# Whole-cell proteome of Staphylococcus aureus Newman wild-type cells grown in LB [1-255 of 767]

Wild-type Staphylococcus aureus strain Newman was grown with shaking in LB broth at 37 °C for 2 hours, then harvested, lysed in trifluoroacetic acid and digested with trypsin for label-free proteomics. The cells served as the reference strain in a study measuring the endogenous level of LytU, a peptidoglycan hydrolase that cleaves cell-wall cross-bridges, against a strain carrying a xylose-inducible copy of the gene.

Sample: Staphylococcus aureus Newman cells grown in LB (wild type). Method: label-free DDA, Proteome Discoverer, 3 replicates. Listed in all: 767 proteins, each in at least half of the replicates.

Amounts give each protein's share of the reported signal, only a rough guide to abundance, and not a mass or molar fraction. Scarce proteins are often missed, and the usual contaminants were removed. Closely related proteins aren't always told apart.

rank	gene	protein name	share (%)
1	tuf	Elongation factor Tu	5
2	rplE	Large ribosomal subunit protein uL5	2.1
3	rpsL	Small ribosomal subunit protein uS12	2.1
4	rpsM	Small ribosomal subunit protein uS13	1.9
5	pyk	Pyruvate kinase	1.7
6	rplB	Large ribosomal subunit protein uL2	1.6
7	rplN	Large ribosomal subunit protein uL14	1.5
8	fba	Fructose-bisphosphate aldolase	1.5
9	pdhB	Pyruvate dehydrogenase E1 component subunit beta	1.4
10	rplS	Large ribosomal subunit protein bL19	1.4
11	gapA	Glyceraldehyde-3-phosphate dehydrogenase	1.4
12	asp23	Alkaline shock protein 23	1.4
13	rpsD	Small ribosomal subunit protein uS4	1.4
14	eno	Enolase	1.3
15	rpsJ	Small ribosomal subunit protein uS10	1.3
16	hup	DNA-binding protein HU	1.3
17	rplM	Large ribosomal subunit protein uL13	1.3
18	pdhD	Dihydrolipoyl dehydrogenase	1.3
19	rpsB	Small ribosomal subunit protein uS2	1.2
20	rpsE	Small ribosomal subunit protein uS5	1.2
21	rplW	Large ribosomal subunit protein uL23	1.2
22	tsf	Elongation factor Ts	1.2
23	rplD	Large ribosomal subunit protein uL4	1.2
24	mqo2	Probable malate:quinone oxidoreductase 2	1.1
25	rplV	Large ribosomal subunit protein uL22	1.1
26	tig	Trigger factor	1.1
27	rpsK	Small ribosomal subunit protein uS11	1
28	rpsF	Small ribosomal subunit protein bS6	1
29	rplA	Large ribosomal subunit protein uL1	1
30	rplO	Large ribosomal subunit protein uL15	0.99
31	rpsS	Small ribosomal subunit protein uS19	0.95
32	rplU	Large ribosomal subunit protein bL21	0.95
33	guaB	Inosine-5'-monophosphate dehydrogenase	0.92
34	atpD	ATP synthase subunit beta	0.86
35	SAR1817	UPF0478 protein SAR1817	0.82
36	rpmI	Large ribosomal subunit protein bL35	0.81
37	rplQ	Large ribosomal subunit protein bL17	0.8
38	rplF	Large ribosomal subunit protein uL6	0.8
39	pdhC	Dihydrolipoyllysine-residue acetyltransferase component of pyruvate dehydrogenase complex	0.77
40	rpsT	Small ribosomal subunit protein bS20	0.76
41	atpA	ATP synthase subunit alpha	0.75
42	rpmD	Large ribosomal subunit protein uL30	0.73
43	rplR	Large ribosomal subunit protein uL18	0.7
44	glpD	Aerobic glycerol-3-phosphate dehydrogenase	0.65
45	rpmC	Large ribosomal subunit protein uL29	0.65
46	ahpC	Alkyl hydroperoxide reductase C	0.64
47	rplY	Large ribosomal subunit protein bL25	0.63
48	rplK	Large ribosomal subunit protein uL11	0.58
49	acnA	Aconitate hydratase A	0.57
50	pgk	Phosphoglycerate kinase	0.57
51	gyrB	DNA gyrase subunit B	0.55
52	rplC	Large ribosomal subunit protein uL3	0.55
53	rpoA	DNA-directed RNA polymerase subunit alpha	0.54
54	rplT	Large ribosomal subunit protein bL20	0.53
55	rpsQ	Small ribosomal subunit protein uS17	0.52
56	fda	Fructose-bisphosphate aldolase class 1	0.52
57	rplJ	Large ribosomal subunit protein uL10	0.51
58	rpoZ	DNA-directed RNA polymerase subunit omega	0.48
59	rpsC	Small ribosomal subunit protein uS3	0.47
60	tkt	Transketolase	0.46
61	rpsI	Small ribosomal subunit protein uS9	0.44
62	rpsO	Small ribosomal subunit protein uS15	0.44
63	rpmE2	Large ribosomal subunit protein bL31B	0.44
64	rpsP	Small ribosomal subunit protein bS16	0.41
65	pdhA	Pyruvate dehydrogenase E1 component subunit alpha	0.4
66	gnd	6-phosphogluconate dehydrogenase, decarboxylating	0.38
67	floA	Flotillin-like protein FloA	0.37
68	katA	Catalase	0.35
69	fabG	3-oxoacyl-[acyl-carrier-protein] reductase FabG	0.34
70	rpmA	Large ribosomal subunit protein bL27	0.34
71	rpsU	Small ribosomal subunit protein bS21	0.34
72	rpoC	DNA-directed RNA polymerase subunit beta'	0.33
73	gatB	Aspartyl/glutamyl-tRNA(Asn/Gln) amidotransferase subunit B	0.33
74	trxA	Thioredoxin	0.33
75	sarA	Transcriptional regulator SarA	0.31
76	sodA	Superoxide dismutase [Mn/Fe] 1	0.31
77	codY	Global transcriptional regulator CodY	0.31
78	SAR0903	Type II NADH:quinone oxidoreductase	0.3
79	asnS	Asparagine--tRNA ligase	0.3
80	rplX	Large ribosomal subunit protein uL24	0.29
81	cshA	DEAD-box ATP-dependent RNA helicase CshA	0.29
82	glyQS	Glycine--tRNA ligase	0.29
83	pgi	Glucose-6-phosphate isomerase	0.28
84	sucC	Succinate--CoA ligase [ADP-forming] subunit beta	0.28
85	hchA	Protein/nucleic acid deglycase HchA	0.28
86	glmS	Glutamine--fructose-6-phosphate aminotransferase [isomerizing]	0.27
87	fabF	3-oxoacyl-[acyl-carrier-protein] synthase 2	0.26
88	rplP	Large ribosomal subunit protein uL16	0.26
89	pyrG	CTP synthase	0.26
90	atl	Bifunctional autolysin	0.25
91	gatA	Glutamyl-tRNA(Gln) amidotransferase subunit A	0.25
92	pnp	Polyribonucleotide nucleotidyltransferase	0.25
93	rocA	1-pyrroline-5-carboxylate dehydrogenase	0.25
94	tpiA	Triosephosphate isomerase	0.25
95	rpmB	Large ribosomal subunit protein bL28	0.24
96	cmk	Cytidylate kinase	0.24
97	upp	Uracil phosphoribosyltransferase	0.24
98	acpP	Acyl carrier protein	0.24
99	pdxS	Pyridoxal 5'-phosphate synthase subunit PdxS	0.24
100	ppaC	Probable manganese-dependent inorganic pyrophosphatase	0.23
101	serS	Serine--tRNA ligase	0.23
102	thrS	Threonine--tRNA ligase	0.22
103	SAS0838	Uncharacterized protein SAS0838	0.22
104	rpmJ	Large ribosomal subunit protein bL36	0.21
105	SA0370	Uncharacterized protein SA0370	0.21
106	rpoB	DNA-directed RNA polymerase subunit beta	0.21
107	fabI	Enoyl-[acyl-carrier-protein] reductase [NADPH] FabI	0.2
108	glpK	Glycerol kinase	0.2
109	dnaN	Beta sliding clamp	0.19
110	SAOUHSC_01819	Putative universal stress protein SAOUHSC_01819	0.19
111	qoxA	Probable quinol oxidase subunit 2	0.19
112	frr	Ribosome-recycling factor	0.19
113	atpF	ATP synthase subunit b	0.18
114	ftsA	Cell division protein FtsA	0.18
115	prs	Ribose-phosphate pyrophosphokinase	0.18
116	pfkA	ATP-dependent 6-phosphofructokinase	0.18
117	ldh1	L-lactate dehydrogenase 1	0.18
118	secA1	Protein translocase subunit SecA 1	0.17
119	SAS1766	UPF0342 protein SAS1766	0.17
120	ftnA	Bacterial non-heme ferritin	0.17
121	sp		0.17
122	proS	Proline--tRNA ligase	0.17
123	icd	Isocitrate dehydrogenase [NADP]	0.17
124	ptsG	PTS system glucose-specific EIICBA component	0.17
125	gpmI	2,3-bisphosphoglycerate-independent phosphoglycerate mutase	0.16
126	rpsG	Small ribosomal subunit protein uS7	0.16
127	murA1	UDP-N-acetylglucosamine 1-carboxyvinyltransferase 1	0.16
128	SACOL0727	Probable transcriptional regulatory protein SACOL0727	0.16
129	cysK	Cysteine synthase	0.16
130	MW0836	Putative peptidyl-prolyl cis-trans isomerase	0.16
131	argS	Arginine--tRNA ligase	0.15
132	prsA	Foldase protein PrsA	0.15
133	hpf	Ribosome hibernation promotion factor	0.15
134	ssaA2	Staphylococcal secretory antigen ssaA2	0.15
135	nagD	Acid sugar phosphatase	0.15
136	efp	Elongation factor P	0.15
137	hpt	Hypoxanthine-guanine phosphoribosyltransferase	0.15
138	trxB	Thioredoxin reductase	0.15
139	metK	S-adenosylmethionine synthase	0.14
140	clpP	ATP-dependent Clp protease proteolytic subunit	0.14
141	purB	Adenylosuccinate lyase	0.14
142	rpsA	Small ribosomal subunit protein bS1	0.13
143	SA0772	UPF0337 protein SA0772	0.13
144	femA	Aminoacyltransferase FemA	0.13
145	SAUSA300_1697	Putative dipeptidase SAUSA300_1697	0.13
146	ftsZ	Cell division protein FtsZ	0.13
147	ezrA	Septation ring formation regulator EzrA	0.13
148	glyA	Serine hydroxymethyltransferase	0.13
149	SAR1353	UPF0154 protein SAR1353	0.13
150	aspS	Aspartate--tRNA ligase	0.13
151	trmFO	Methylenetetrahydrofolate--tRNA-(uracil-5-)-methyltransferase TrmFO	0.13
152	prfC	Peptide chain release factor 3	0.12
153	SACOL0596	Putative pyridoxal phosphate-dependent acyltransferase	0.12
154	adk	Adenylate kinase	0.12
155	ssb	Single-stranded DNA-binding protein 1	0.12
156	def	Peptide deformylase	0.12
157	purA	Adenylosuccinate synthetase	0.12
158	cspA	Cold shock protein CspA	0.11
159	sucD	Succinate--CoA ligase [ADP-forming] subunit alpha	0.11
160	nusG	Transcription termination/antitermination protein NusG	0.11
161	clpL	ATP-dependent Clp protease ATP-binding subunit ClpL	0.11
162	deoB	Phosphopentomutase	0.11
163	gpsB	Cell cycle protein GpsB	0.11
164	gyrA	DNA gyrase subunit A	0.11
165	ftsK	DNA translocase FtsK	0.11
166	ldh2	L-lactate dehydrogenase 2	0.11
167	rnj1	Ribonuclease J 1	0.11
168	sepF	Cell division protein SepF	0.11
169	guaA	GMP synthase [glutamine-hydrolyzing]	0.11
170	SAOUHSC_00553	3-hexulose-6-phosphate synthase	0.11
171	ccpA	Catabolite control protein A	0.11
172	cdr	Coenzyme A disulfide reductase	0.11
173	prfA	Peptide chain release factor 1	0.1
174	cshB	DEAD-box ATP-dependent RNA helicase CshB	0.1
175	mgrA	HTH-type transcriptional regulator MgrA	0.1
176	pyrC	Dihydroorotase	0.1
177	recA	Protein RecA	0.1
178	clpC	ATP-dependent Clp protease ATP-binding subunit ClpC	0.099
179	xpt	Xanthine phosphoribosyltransferase	0.099
180	tyrS	Tyrosine--tRNA ligase	0.098
181	mnmG	tRNA uridine 5-carboxymethylaminomethyl modification enzyme MnmG	0.098
182	glmM	Phosphoglucosamine mutase	0.096
183	dltD	Protein DltD	0.094
184	plsX	Phosphate acyltransferase	0.092
185	fabH	Beta-ketoacyl-[acyl-carrier-protein] synthase III	0.091
186	accA	Acetyl-coenzyme A carboxylase carboxyl transferase subunit alpha	0.089
187	ptsI	Phosphoenolpyruvate-protein phosphotransferase	0.089
188	gcvPB	Probable glycine dehydrogenase (decarboxylating) subunit 2	0.088
189	fabD	Malonyl CoA-acyl carrier protein transacylase	0.087
190	grpE	Protein GrpE	0.087
191	gatC	Aspartyl/glutamyl-tRNA(Asn/Gln) amidotransferase subunit C	0.087
192	SAV1875	Uncharacterized protein SAV1875	0.086
193	greA	Transcription elongation factor GreA	0.085
194	gluD	NAD-specific glutamate dehydrogenase	0.084
195	rny	Ribonuclease Y	0.084
196	csd	Probable cysteine desulfurase	0.084
197	nusB	Transcription antitermination protein NusB	0.084
198	qoxB	Probable quinol oxidase subunit 1	0.083
199	traP	Signal transduction protein TRAP	0.083
200	dat	D-alanine aminotransferase	0.082
201	fabZ	3-hydroxyacyl-[acyl-carrier-protein] dehydratase FabZ	0.079
202	SAUSA300_2132	UPF0457 protein SAUSA300_2132	0.076
203	hisS	Histidine--tRNA ligase	0.075
204	nfo	Probable endonuclease 4	0.075
205	ddl	D-alanine--D-alanine ligase	0.074
206	infC	Translation initiation factor IF-3	0.074
207	SAS0363	UPF0355 protein SAS0363	0.073
208	SAS1845	Uncharacterized protein SAS1845	0.072
209	hslU	ATP-dependent protease ATPase subunit HslU	0.072
210	rpmF	Large ribosomal subunit protein bL32	0.072
211	tgt	Queuine tRNA-ribosyltransferase	0.071
212	parE	DNA topoisomerase 4 subunit B	0.07
213	spx	Global transcriptional regulator Spx	0.069
214	rplI	Large ribosomal subunit protein bL9	0.069
215	rsbV	Anti-sigma-B factor antagonist	0.068
216	pyrH	Uridylate kinase	0.068
217	spsB	Signal peptidase IB	0.068
218	ilvE	Probable branched-chain-amino-acid aminotransferase	0.067
219	trpS	Tryptophan--tRNA ligase	0.067
220	NWMN_0443	Nucleoid-associated protein NWMN_0443	0.067
221	ackA	Acetate kinase	0.067
222	cvfB	Conserved virulence factor B	0.066
223	SAOUHSC_00336	Probable acetyl-CoA acyltransferase	0.066
224	pheS	Phenylalanine--tRNA ligase alpha subunit	0.065
225	rpsR	Small ribosomal subunit protein bS18	0.065
226	pckA	Phosphoenolpyruvate carboxykinase (ATP)	0.065
227	mtlD	Mannitol-1-phosphate 5-dehydrogenase	0.064
228	der	GTPase Der	0.064
229	atpH	ATP synthase subunit delta	0.064
230	femX	Lipid II:glycine glycyltransferase	0.063
231	odhB	Dihydrolipoyllysine-residue succinyltransferase component of 2-oxoglutarate dehydrogenase complex	0.063
232	hemL1	Glutamate-1-semialdehyde 2,1-aminomutase 1	0.062
233	luxS	S-ribosylhomocysteine lyase	0.062
234	rocD2	Ornithine aminotransferase 2	0.062
235	folP	Dihydropteroate synthase	0.062
236	atpG	ATP synthase gamma chain	0.061
237	tdk	Thymidine kinase	0.061
238	SAS0511	Uncharacterized epimerase/dehydratase SAS0511	0.061
239	panD	Aspartate 1-decarboxylase	0.061
240	clpB	Chaperone protein ClpB	0.06
241	lipA	Lipoyl synthase	0.06
242	sagB	Glucosaminidase SagB	0.058
243	tpx	Thiol peroxidase	0.057
244	pdxT	Pyridoxal 5'-phosphate synthase subunit PdxT	0.057
245	cysS	Cysteine--tRNA ligase	0.057
246	SACOL1399	Probable tautomerase SACOL1399	0.056
247	chdC	Coproheme decarboxylase	0.055
248	gcvPA	Probable glycine dehydrogenase (decarboxylating) subunit 1	0.055
249	pcrA	ATP-dependent DNA helicase PcrA	0.055
250	hslO	33 kDa chaperonin	0.055
251	SAUSA300_1582	UPF0337 protein SAUSA300_1582	0.054
252	crr	PTS system glucose-specific EIIA component	0.054
253	SAR1238	Putative zinc metalloprotease SAR1238	0.054
254	SAUSA300_2258	Putative formate dehydrogenase SAUSA300_2258	0.053
255	glcB	PTS system glucoside-specific EIICBA component	0.053

Elongation factor Tu leads the list, followed by a dense block of ribosomal proteins and glycolytic enzymes (pyruvate kinase, fructose-bisphosphate aldolase, GAPDH, enolase), the profile expected of actively growing cells. Three components of the pyruvate dehydrogenase complex (E1 beta, E2 and E3) rank high. Alkaline shock protein 23, a highly expressed stress-associated protein in this species, is also among the most abundant.